PSL5 (Probable glucan 1,3-alpha-glucosidase) in Arabidopsis thaliana

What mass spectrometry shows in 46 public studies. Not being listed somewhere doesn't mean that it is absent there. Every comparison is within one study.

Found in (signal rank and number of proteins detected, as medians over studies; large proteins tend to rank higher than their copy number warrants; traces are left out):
- cell suspension culture	rank 740 of 4800 (1 study)
- leaf epidermis (Arabidopsis thaliana with Fusarium graminearum)	rank 670 of 3600 (1 study)
- leaf epidermis	rank 740 of 3700 (1 study)
- mature pollen	rank 940 of 3700 (1 study)
- root	rank 1200 of 5700 (6 studies, 780 to 1400)
- seedling	rank 1200 of 4500 (16 studies, middle half 920 to 1700)
- seed	rank 1700 of 7800 (1 study)
- cultured cells	rank 1200 of 3500 (3 studies, 1100 to 2500)
- leaf trichomes	rank 640 of 940 (1 study)
- rosette	rank 1300 of 2700 (2 studies, 740 to 1900)
- whole plant	rank 1700 of 4500 (4 studies, 1100 to 2400)
- leaf	rank 1600 of 3200 (6 studies, 700 to 2000)
- shoot	rank 1900 of 4400 (5 studies, 1600 to 2400)
- dry seed	rank 1700 of 2800 (1 study)

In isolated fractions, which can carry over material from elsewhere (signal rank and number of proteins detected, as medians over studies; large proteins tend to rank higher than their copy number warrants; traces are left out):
- hypocotyl, cytosol	rank 570 of 2900 (1 study)
- seed, polysomes	rank 900 of 5300 (1 study)
- inflorescence, nuclei-enriched extract	rank 910 of 3200 (1 study)
- cell suspension culture, soluble fraction	rank 1300 of 6000 (1 study)
- seed, monosomes	rank 1400 of 6300 (1 study)

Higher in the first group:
- 150 mM NaCl for 2 days vs untreated, in Col-0 [seedlings of Arabidopsis thaliana Col-0]: 1.6× (n=3)